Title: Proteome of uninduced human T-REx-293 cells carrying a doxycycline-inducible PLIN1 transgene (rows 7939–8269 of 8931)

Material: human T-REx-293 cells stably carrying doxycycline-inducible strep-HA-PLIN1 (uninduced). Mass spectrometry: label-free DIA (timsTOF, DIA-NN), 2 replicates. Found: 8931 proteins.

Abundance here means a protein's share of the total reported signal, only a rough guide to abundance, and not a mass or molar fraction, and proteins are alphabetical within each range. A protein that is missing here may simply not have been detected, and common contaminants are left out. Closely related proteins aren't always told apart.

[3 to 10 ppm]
gene	protein name
AASDH	Beta-alanine-activating enzyme
ABCA2	ATP-binding cassette sub-family A member 2
ABCD1	ATP-binding cassette sub-family D member 1
ABHD5	1-acylglycerol-3-phosphate O-acyltransferase ABHD5
ACTL8	Actin-like protein 8
AGO3	Protein argonaute-3
AHDC1	Transcription factor Gibbin
AHI1	Jouberin
ALMS1	Centrosome-associated protein ALMS1
ALX1	ALX homeobox protein 1
AMER1	APC membrane recruitment protein 1
ANK1	Ankyrin-1
ANKRD13C	Ankyrin repeat domain-containing protein 13C
ANKRD44	Serine/threonine-protein phosphatase 6 regulatory ankyrin repeat subunit B
AP5S1	AP-5 complex subunit sigma-1
AP5Z1	AP-5 complex subunit zeta-1
APOBEC3B	DNA dC->dU-editing enzyme APOBEC-3B
ARHGAP32	Rho GTPase-activating protein 32
ARHGAP44	Rho GTPase-activating protein 44
ARHGAP45	Rho GTPase-activating protein 45
ARHGAP6	Rho GTPase-activating protein 6
ARHGEF39	Rho guanine nucleotide exchange factor 39
ARHGEF40	Rho guanine nucleotide exchange factor 40
ARID5B	AT-rich interactive domain-containing protein 5B
ASAP2	Arf-GAP with SH3 domain, ANK repeat and PH domain-containing protein 2
ASB7	Ankyrin repeat and SOCS box protein 7
ATG14	Beclin 1-associated autophagy-related key regulator
ATG4A	Cysteine protease ATG4A
ATP1B2	Sodium/potassium-transporting ATPase subunit beta-2
ATP9B/ATP9A	Probable phospholipid-transporting ATPase IIB
ATXN1	Ataxin-1
ATXN7L2	Ataxin-7-like protein 2
AUTS2	Autism susceptibility gene 2 protein
AXIN1	Axin-1
AXL	Tyrosine-protein kinase receptor UFO
BACH1	Transcription regulator protein BACH1
BCL2L2	Bcl-2-like protein 2
BNIP3L	BCL2/adenovirus E1B 19 kDa protein-interacting protein 3-like
BORCS8	BLOC-1-related complex subunit 8
BRF2	Transcription factor IIIB 50 kDa subunit
BRMS1	Breast cancer metastasis-suppressor 1
C6orf132	Uncharacterized protein C6orf132
CCDC61	Centrosomal protein CCDC61
CCN1	CCN family member 1
CCND2	G1/S-specific cyclin-D2
CCNG1	Cyclin-G1
CDC14A	Dual specificity protein phosphatase CDC14A
CDC42EP3	Cdc42 effector protein 3
CDH1	Cadherin-1
CDH3	Cadherin-3
CDK10	Cyclin-dependent kinase 10
CDK11A	Cyclin-dependent kinase 11A
CDYL2	Chromodomain Y-like protein 2
CECR2	Chromatin remodeling regulator CECR2
CELSR2	Cadherin EGF LAG seven-pass G-type receptor 2
CENATAC	Centrosomal AT-AC splicing factor
CEP162	Centrosomal protein of 162 kDa
CEP164	Centrosomal protein of 164 kDa
CEP85L	Centrosomal protein of 85 kDa-like
CERK	Ceramide kinase
CHTF8	Chromosome transmission fidelity protein 8 homolog
CILK1	Serine/threonine-protein kinase ICK
CLCN6	H(+)/Cl(-) exchange transporter 6
CLK1	Dual specificity protein kinase CLK1
CLK4	Dual specificity protein kinase CLK4
CLSTN3	Calsyntenin-3
CNST	Consortin
COL5A1	Collagen alpha-1(V) chain
CPTP	Ceramide-1-phosphate transfer protein
CSRP1	Cysteine and glycine-rich protein 1
CUL9	Cullin-9
DDIT4	DNA damage-inducible transcript 4 protein
DEF8	Differentially expressed in FDCP 8 homolog
DHRSX	Polyprenol dehydrogenase
DIP2A	Disco-interacting protein 2 homolog A
DNAJC18	DnaJ homolog subfamily C member 18
DNAL4	Dynein axonemal light chain 4
DNASE1L1	Deoxyribonuclease-1-like 1
DOK1	Docking protein 1
DYNLT3	Dynein light chain Tctex-type 3
DYRK1B	Dual specificity tyrosine-phosphorylation-regulated kinase 1B
DZIP3	E3 ubiquitin-protein ligase DZIP3
EEF1AKMT4	EEF1A lysine methyltransferase 4
EFEMP1	EGF-containing fibulin-like extracellular matrix protein 1
EGFL7	Epidermal growth factor-like protein 7
EMILIN3	EMILIN-3
ENO3	Beta-enolase
EPB41L4B	Band 4.1-like protein 4B
ETFRF1	Electron transfer flavoprotein regulatory factor 1
EVI5L	EVI5-like protein
FAM185A	Protein FAM185A
FAM193B	Protein FAM193B
FAM200C	Protein FAM200C
FANCB	Fanconi anemia group B protein
FANCF	Fanconi anemia group F protein
FANCM	Fanconi anemia group M protein
FBH1	F-box DNA helicase 1
FBLN1	Fibulin-1
FBXL16	F-box/LRR-repeat protein 16
FBXL3	F-box/LRR-repeat protein 3
FCHSD1	F-BAR and double SH3 domains protein 1
FHIP2B	FHF complex subunit HOOK-interacting protein 2B
FKTN	Ribitol-5-phosphate transferase FKTN
FOSB	Protein FosB
FPGT	Fucose-1-phosphate guanylyltransferase
FRMPD4	FERM and PDZ domain-containing protein 4
FRRS1	Ferric-chelate reductase 1
GALNT16	Polypeptide N-acetylgalactosaminyltransferase 16
GAS6	Growth arrest-specific protein 6
GINM1	Glycoprotein integral membrane protein 1
GLI2	Zinc finger protein GLI2
GON7	EKC/KEOPS complex subunit GON7
GPATCH2L	G patch domain-containing protein 2-like
GPX7	Glutathione peroxidase 7
GRID1	Glutamate receptor ionotropic, delta-1
HELZ2	3'-5' exoribonuclease HELZ2
HIGD2A	HIG1 domain family member 2A, mitochondrial
HNMT	Histamine N-methyltransferase
HOXA11	Homeobox protein Hox-A11
HOXC10	Homeobox protein Hox-C10
HSBP1	Heat shock factor-binding protein 1
HYI	Putative hydroxypyruvate isomerase
IFFO1	Non-homologous end joining factor IFFO1
IFI35	Interferon-induced 35 kDa protein
IFT70B	Intraflagellar transport protein 70B
IGFBP2	Insulin-like growth factor-binding protein 2
IKZF3	Zinc finger protein Aiolos
IL1A	Interleukin-1 alpha
ILRUN	Protein ILRUN
ITPKA	Inositol-trisphosphate 3-kinase A
JADE2	E3 ubiquitin-protein ligase Jade-2
JOSD1	Josephin-1
JUNB	Transcription factor JunB
KCNAB2	Voltage-gated potassium channel subunit beta-2
KCTD2	BTB/POZ domain-containing protein KCTD2
KHNYN	Protein KHNYN
KIFC3	Kinesin-like protein KIFC3
KIT	Mast/stem cell growth factor receptor Kit
KLC3	Kinesin light chain 3
KLHDC10	Kelch domain-containing protein 10
KLHL13	Kelch-like protein 13
KLHL20	Kelch-like protein 20
KLHL21	Kelch-like protein 21
LAMB3	Laminin subunit beta-3
LAPTM4A	Lysosomal-associated transmembrane protein 4A
LMO4	LIM domain transcription factor LMO4
LPIN1	Phosphatidate phosphatase LPIN1
LRP5	Low-density lipoprotein receptor-related protein 5
LRR1	Leucine-rich repeat protein 1
LRRC45	Leucine-rich repeat-containing protein 45
LTBP1	Latent-transforming growth factor beta-binding protein 1
MAFG	Transcription factor MafG
MBOAT1	Membrane-bound glycerophospholipid O-acyltransferase 1
MCEE	Methylmalonyl-CoA epimerase, mitochondrial
MCM9	DNA helicase MCM9
MEA1	Male-enhanced antigen 1
METTL18	Histidine protein methyltransferase 1 homolog
METTL6	tRNA N(3)-cytidine methyltransferase METTL6
MGAT5	Alpha-1,6-mannosylglycoprotein 6-beta-N-acetylglucosaminyltransferase A
MID1IP1	Mid1-interacting protein 1
MINDY2	Ubiquitin carboxyl-terminal hydrolase MINDY-2
MKS1	Tectonic-like complex member MKS1
MON1A	Vacuolar fusion protein MON1 homolog A
MSX2	Homeobox protein MSX-2
MUTYH	Adenine DNA glycosylase
MVP	Major vault protein
NEIL3	Endonuclease 8-like 3
NLGN4X/NLGN4Y/NLGN2	Neuroligin-4, X-linked
NPHP3	Nephrocystin-3
NPHP4	Nephrocystin-4
NR3C2	Mineralocorticoid receptor
NUDT18	8-oxo-dGDP phosphatase NUDT18
NUDT2	Bis(5'-nucleosyl)-tetraphosphatase [asymmetrical]
NUDT6	Nucleoside diphosphate-linked moiety X motif 6
OGG1	N-glycosylase/DNA lyase
OSCP1	Protein OSCP1
OSER1	Oxidative stress-responsive serine-rich protein 1
P2RX4	P2X purinoceptor 4
PACS2	Phosphofurin acidic cluster sorting protein 2
PANX1	Pannexin-1
PARVB	Beta-parvin
PBLD	Phenazine biosynthesis-like domain-containing protein
PCDH12	Protocadherin-12
PCDHGC3	Protocadherin gamma-C3
PCGF2	Polycomb group RING finger protein 2
PCGF3	Polycomb group RING finger protein 3
PDE10A	cAMP and cAMP-inhibited cGMP 3',5'-cyclic phosphodiesterase 10A
PIK3R3	Phosphatidylinositol 3-kinase regulatory subunit gamma
PIM1	Serine/threonine-protein kinase pim-1
PITX2	Pituitary homeobox 2
PKD2	Polycystin-2
PLD2	Phospholipase D2
PLEKHG1	Pleckstrin homology domain-containing family G member 1
POLQ	DNA polymerase theta
POLR2K	DNA-directed RNA polymerases I, II, and III subunit RPABC4
POP5	Ribonuclease P/MRP protein subunit POP5
PPL	Periplakin
PPP1R18	Phostensin
PRAG1	Inactive tyrosine-protein kinase PRAG1
PRAME	Melanoma antigen preferentially expressed in tumors
PTPRJ	Receptor-type tyrosine-protein phosphatase eta
PTRH1	Peptidyl-tRNA hydrolase
PWWP3A	PWWP domain-containing DNA repair factor 3A
PXMP4	Peroxisomal membrane protein 4
R3HDM4	R3H domain-containing protein 4
RAB28	Ras-related protein Rab-28
RANGRF	Ran guanine nucleotide release factor
RASSF2	Ras association domain-containing protein 2
RBCK1	RanBP-type and C3HC4-type zinc finger-containing protein 1
RBL2	Retinoblastoma-like protein 2
RBM18	Probable RNA-binding protein 18
RELL1	RELT-like protein 1
RELN	Reelin
REST	RE1-silencing transcription factor
REXO5	RNA exonuclease 5
RFESD	Rieske domain-containing protein
RFXANK	DNA-binding protein RFXANK
RGPD1/RGPD2	RANBP2-like and GRIP domain-containing protein 1
RHBDF2	Inactive rhomboid protein 2
RILPL2	RILP-like protein 2
RMDN2	Regulator of microtubule dynamics protein 2
RNASEH1	Ribonuclease H1
RNF166	E3 ubiquitin-protein ligase RNF166
RNF31	E3 ubiquitin-protein ligase RNF31
RNF4	E3 ubiquitin-protein ligase RNF4
ROR1	Inactive tyrosine-protein kinase transmembrane receptor ROR1
RPAIN	RPA-interacting protein
RPP25	Ribonuclease P protein subunit p25
RTEL1	Regulator of telomere elongation helicase 1
RTL6	Retrotransposon Gag-like protein 6
RTN4RL2	Reticulon-4 receptor-like 2
S100PBP	S100P-binding protein
SAMD4A	Protein Smaug homolog 1
SAMD9	Sterile alpha motif domain-containing protein 9
SCAND1	SCAN domain-containing protein 1
SCARA3	Scavenger receptor class A member 3
SCLT1	Sodium channel and clathrin linker 1
SECISBP2L	Selenocysteine insertion sequence-binding protein 2-like
SEMA3B	Semaphorin-3B
SEMA4B	Semaphorin-4B
SERINC3	Serine incorporator 3
SERPINB8	Serpin B8
SETD5	Histone-lysine N-methyltransferase SETD5
SH3BGR	SH3 domain-binding glutamic acid-rich protein
SIAH1	E3 ubiquitin-protein ligase SIAH1
SLC25A29	Mitochondrial basic amino acids transporter
SLC35C2	Solute carrier family 35 member C2
SLC43A1	Large neutral amino acids transporter small subunit 3
SLC4A4	Electrogenic sodium bicarbonate cotransporter 1
SLCO4C1	Solute carrier organic anion transporter family member 4C1
SLFN5	Schlafen family member 5
SMOC1	SPARC-related modular calcium-binding protein 1
SMPD1	Sphingomyelin phosphodiesterase
SMPD2	Sphingomyelin phosphodiesterase 2
SMTN	Smoothelin
SMURF2	E3 ubiquitin-protein ligase SMURF2
SNAP25	Synaptosomal-associated protein 25
SNTA1	Alpha-1-syntrophin
SOCS6	Suppressor of cytokine signaling 6
SORBS2	Sorbin and SH3 domain-containing protein 2
SOX9	Transcription factor SOX-9
SP140L	Nuclear body protein SP140-like protein
SPIN4	Spindlin-4
SPIRE2	Protein spire homolog 2
SPRY1	Protein sprouty homolog 1
SRCIN1	SRC kinase signaling inhibitor 1
SS18	Protein SSXT
SS18L1	Calcium-responsive transactivator
SSBP3	Single-stranded DNA-binding protein 3
SSBP4	Single-stranded DNA-binding protein 4
STK17B	Serine/threonine-protein kinase 17B
STN1	CST complex subunit STN1
STRIP2	Striatin-interacting protein 2
SYDE2	Rho GTPase-activating protein SYDE2
SYTL4	Synaptotagmin-like protein 4
TACC2	Transforming acidic coiled-coil-containing protein 2
TADA2A	Transcriptional adapter 2-alpha
TBC1D12	TBC1 domain family member 12
TBX1	T-box transcription factor TBX1
TIGD2	Tigger transposable element-derived protein 2
TIMP2	Metalloproteinase inhibitor 2
TMCC3	Transmembrane and coiled-coil domain protein 3
TMEM120B	Transmembrane protein 120B
TMEM143	Transmembrane protein 143
TMEM178B	Transmembrane protein 178B
TMEM183A	Transmembrane protein 183A
TNK2	Activated CDC42 kinase 1
TPCN1	Two pore channel protein 1
TPGS2	Tubulin polyglutamylase complex subunit 2
TPST1	Protein-tyrosine sulfotransferase 1
TRAIP	E3 ubiquitin-protein ligase TRAIP
TRAM2	Translocating chain-associated membrane protein 2
TRIM29	Tripartite motif-containing protein 29
TRIM47	E3 ubiquitin-protein ligase TRIM47
TRPM4	Transient receptor potential cation channel subfamily M member 4
TSPAN14	Tetraspanin-14
TTC32	Tetratricopeptide repeat protein 32
UBN1	Ubinuclein-1
UBR3	E3 ubiquitin-protein ligase UBR3
UNC5C	Netrin receptor UNC5C
USP25	Ubiquitin carboxyl-terminal hydrolase 25
USP40	Ubiquitin carboxyl-terminal hydrolase 40
UVSSA	UV-stimulated scaffold protein A
VPS13B	Intermembrane lipid transfer protein VPS13B
WASHC1/WASH3P/WASH2P	WASH complex subunit 1
WIPF1	WAS/WASL-interacting protein family member 1
WIPF3	WAS/WASL-interacting protein family member 3
WNK3	Serine/threonine-protein kinase WNK3
WSB1	WD repeat and SOCS box-containing protein 1
YDJC	Carbohydrate deacetylase
ZBTB1	Zinc finger and BTB domain-containing protein 1
ZBTB39	Zinc finger and BTB domain-containing protein 39
ZCCHC14	Zinc finger CCHC domain-containing protein 14
ZCCHC2	Zinc finger CCHC domain-containing protein 2
ZDHHC9	Palmitoyltransferase ZDHHC9
ZFAND1	AN1-type zinc finger protein 1
ZFAND2B	AN1-type zinc finger protein 2B
ZFHX3	Zinc finger homeobox protein 3
ZMYM5	Zinc finger MYM-type protein 5
ZNF121	Zinc finger protein 121
ZNF142	Zinc finger protein 142
ZNF195	Zinc finger protein 195
ZNF302	Zinc finger protein 302
ZNF331	Zinc finger protein 331
ZNF335	Zinc finger protein 335
ZNF337	Zinc finger protein 337
ZNF365	Protein ZNF365
ZNF526	Zinc finger protein 526
ZNF618	Zinc finger protein 618
ZNF791	Zinc finger protein 791
ZYG11A	Protein zyg-11 homolog A